**Human SH-SY5Y-derived sensory-like neurons treated with the peptide cAmbly versus untreated cells**

Human SH-SY5Y cells differentiated into sensory-like neurons were exposed to cAmbly for 24 hours, without any collagen substrate, and compared with untreated cells. cAmbly is a cell-penetrating peptide taken from the C-terminal domain of Amblyomin-X, a protein found in the salivary glands of the tick Amblyomma sculptum. In the same study it was reported to dampen capsaicin-evoked calcium influx and substance P release in sensory neurons and to relieve inflammatory pain in mice, an effect partly reversed by the opioid antagonist naloxone, suggesting opioid involvement.

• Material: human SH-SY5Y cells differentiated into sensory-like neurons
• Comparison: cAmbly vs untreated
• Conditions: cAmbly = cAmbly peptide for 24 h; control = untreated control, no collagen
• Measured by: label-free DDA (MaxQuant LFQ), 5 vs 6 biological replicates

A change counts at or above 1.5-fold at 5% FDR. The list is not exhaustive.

Of 1335 proteins compared, 5 were higher and 2 lower in “cAmbly” than in “control”.

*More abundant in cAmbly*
• OSBPL8 – Oxysterol-binding protein-related protein 8; 2.8-fold, 3/3 agree, q=0.03
• RTN1 – Reticulon-1; 2.6-fold, 5/5 agree, q=0.03
• GAL – Galanin peptides; 1.9-fold, 4/4 agree, q=0.03
• RPS23 – Small ribosomal subunit protein uS12; 1.7-fold, 5/5 agree, q=0.03
• SNAP25 – Synaptosomal-associated protein 25; 1.6-fold, 5/5 agree, q=0.03

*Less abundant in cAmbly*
• DLD – Dihydrolipoyl dehydrogenase, mitochondrial; 3.1-fold, 5/5 agree, q=0.03
• SUB1 – Activated RNA polymerase II transcriptional coactivator p15; 1.7-fold, 5/5 agree, q=0.03

Few proteins passed the test for change with the peptide alone. Among those that rose are the neuropeptide galanin, the synaptic SNARE protein SNAP25 and reticulon-1, which are all associated with neuronal secretion and membranes. The mitochondrial enzyme dihydrolipoyl dehydrogenase (DLD) fell.